Title: DNA excision repair protein ERCC-6 (Ercc6) in Mus musculus

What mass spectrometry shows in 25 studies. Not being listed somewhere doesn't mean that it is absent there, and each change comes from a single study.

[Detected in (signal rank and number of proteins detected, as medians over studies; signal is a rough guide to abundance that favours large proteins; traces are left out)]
• B cells: rank 3800 of 7500 (1 study)
• somites: rank 4100 of 7800 (1 study)
• mini-oocytes: rank 3700 of 6000 (1 study)
• B16-F10 cells: rank 4400 of 7400 (1 study)
• testis: rank 4900 of 8900 (2 studies, 4400 to 5400)
• IMG microglial cells: rank 4800 of 8100 (1 study)
• Th2 cells: rank 4700 of 7200 (1 study)
• retina: rank 4800 of 7500 (2 studies, 4800 to 4900)
• mast cells: rank 4600 of 6600 (1 study)
• CD8+ T cells: rank 5000 of 7700 (3 studies, 3500 to 5200)
• blood progenitor cells: rank 5300 of 8300 (1 study)
• MIN6 cells: rank 5500 of 8300 (1 study)

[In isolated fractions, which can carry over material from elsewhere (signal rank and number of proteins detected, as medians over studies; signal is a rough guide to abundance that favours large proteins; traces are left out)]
• embryonic stem cells, chromatin: rank 2300 of 7900 (1 study)

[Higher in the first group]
• LPS + IL-4 stimulation vs naive [primary B cells from mouse lymph nodes, activated in culture]: 5.9-fold (n=3)
• activated vs naive [primary B cells from mouse lymph nodes]: 5.6-fold (n=3)
• LPS and IL-4 (24 h) vs naive [CD19+ B cells sorted from lymph nodes of adult C57BL/6 mice]: 3.1-fold (n=3)
• anti-CD40 + IL-4 (40 h) vs naive [B cells purified from lymph nodes of adult C57BL/6 mice]: 2.8-fold (n=3)
• anti-IgM (40 h) vs naive [B cells purified from lymph nodes of adult C57BL/6 mice]: 2.4-fold (n=3)
• anti-IgM + anti-CD40 (40 h) vs naive [B cells purified from lymph nodes of adult C57BL/6 mice]: 2.6-fold (n=3)
• anti-IgM + anti-CD40 + IL-4 (40 h) vs naive [B cells purified from lymph nodes of adult C57BL/6 mice]: 2.9-fold (n=3)
• anti-IgM + IL-4 (40 h) vs naive [B cells purified from lymph nodes of adult C57BL/6 mice]: 3.7-fold (n=3)
• CD3/CD28 stimulation for 48 h vs not stimulated, Foxk1 knockout [CD8+ T cells from wild-type mice]: 1.7-fold (n=4)
• late 2-cell embryo vs late 1-cell embryo [mouse oocytes and preimplantation embryos]: quantified only in late 2-cell (n=3)
• overfeeding-induced obesity vs ad libitum obesity [conditioned medium from ex vivo cultured perigonadal adipose tissue of adult male C57BL/6J mice]: 5.2-fold (n=5)

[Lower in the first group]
• NMDA-induced chemical LTD vs untreated [primary cortical neurons cultured from E16.5 C57BL/6 mouse embryos]: 1.4-fold (n=4)
• CYLD-deficient vs wild-type, day 3 of reprogramming [mouse embryonic fibroblasts and early iPSC colonies during reprogramming with Yamanaka factors]: 1.6-fold (n=3)
• CYLD-deficient vs wild-type, day 4 of reprogramming [mouse embryonic fibroblasts and early iPSC colonies during reprogramming with Yamanaka factors]: 1.7-fold (n=3)

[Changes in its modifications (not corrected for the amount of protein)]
• S158 phosphorylation (F8VPZ5): etoposide (0.5 µM, 4 h) vs untreated [mouse embryonic stem cells grown in SILAC medium]: 1.8-fold lower (n=2)
• S428 and/or S429 phosphorylation (F8VPZ5): MEK inhibitor vs DMSO [mouse Ba/F3 pro-B cells expressing JAK2 V617F]: 1.6-fold lower (n=4)